# SAUSA300_1740 (DUF4352 domain-containing protein), Staphylococcus aureus

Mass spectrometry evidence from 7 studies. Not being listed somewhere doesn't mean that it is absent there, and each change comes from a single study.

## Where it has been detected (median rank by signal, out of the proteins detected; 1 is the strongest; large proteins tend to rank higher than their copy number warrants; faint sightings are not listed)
- cultured cells — rank 860 of 1700 (4 studies, 600 to 1000)

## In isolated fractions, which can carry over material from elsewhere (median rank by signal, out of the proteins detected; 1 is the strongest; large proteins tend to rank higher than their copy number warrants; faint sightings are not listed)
- cultured cells, cell surface — rank 74 of 560 (1 study)

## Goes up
- Stk1 (pknB) disruption vs control sdrE disruption, in Staphylococcus aureus USA300 JE2 transposon mutants grown overnight in Todd Hewitt broth: 1.7-fold (n=4)
- 6 µM L15 (5 h) vs DMSO, in Staphylococcus aureus USA300 Lac (JE2) cells: 1.5-fold (n=4)
- 6 h vs 3 h of growth, in cells of Staphylococcus aureus USA300 LAC grown in TSB: 1.6-fold (n=4)
- 6 h vs 3 h of growth, in secreted proteins from Staphylococcus aureus USA300 LAC cultures grown in TSB: 2.1-fold (n=4)
- 16 h vs 3 h of growth, in secreted proteins from Staphylococcus aureus USA300 LAC cultures grown in TSB: 3.8-fold (n=4)
- growth in milk vs growth on BHI, in Staphylococcus aureus JE2 (MRSA) cultures grown on agar: 30-fold (n=5)
- growth in milk vs growth on bovine serum, in Staphylococcus aureus JE2 (MRSA) cultures grown on agar: quantified only in Milk (n=5)

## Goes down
- 500 µM 2,2-dipyridyl (6 h) vs untreated, in Staphylococcus aureus USA300 LAC wild-type cells grown in TSB: 6.7-fold (n=3)
- cefazolin (16 µg/mL) vs untreated, in Staphylococcus aureus USA300 JE2 cultures in BHI broth: 1.9-fold (n=3)
- growth on bovine serum vs growth on BHI, in Staphylococcus aureus JE2 (MRSA) cultures grown on agar: quantified only in BHI (n=5)